**Lethal (3) 72Dn, isoform B (l(3)72Dn) in Drosophila melanogaster**

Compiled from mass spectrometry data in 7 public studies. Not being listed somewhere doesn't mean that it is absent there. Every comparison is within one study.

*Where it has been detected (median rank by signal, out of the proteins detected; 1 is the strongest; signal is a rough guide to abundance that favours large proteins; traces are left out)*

- prepupa — no. 3200 of 6900 (1 study)

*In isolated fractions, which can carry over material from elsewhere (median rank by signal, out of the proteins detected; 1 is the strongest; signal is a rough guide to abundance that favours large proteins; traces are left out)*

- embryo, nuclear matrix — no. 270 of 1300 (1 study)
- embryo, nucleus — no. 600 of 3600 (1 study)
- Kc167 cells, nucleus — no. 800 of 3600 (1 study)

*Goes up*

- Drosophila S2R+ cells; Virilizer knockdown vs lacZ control knockdown: 1.8x (n=4)

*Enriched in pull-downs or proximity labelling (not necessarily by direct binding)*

- oligo-dT polyA+ RNA pull-downs from Drosophila S2 cells; UV crosslinked vs non-crosslinked: quantified only in UV (n=3)
- oligo-dT polyA+ RNA pull-downs from Drosophila S2 cells; formaldehyde crosslinked vs non-crosslinked: quantified only in FA (n=3)

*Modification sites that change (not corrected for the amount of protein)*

- K344 SUMOylation (diGly remnant on lysine) (Q9VUZ6): ovaries of adult Drosophila melanogaster, Ni-affinity purified and K-GG enriched; 6xHis-SUMO-TR pull-down vs wild-type control pull-down: quantified only in His-SUMO (n=3)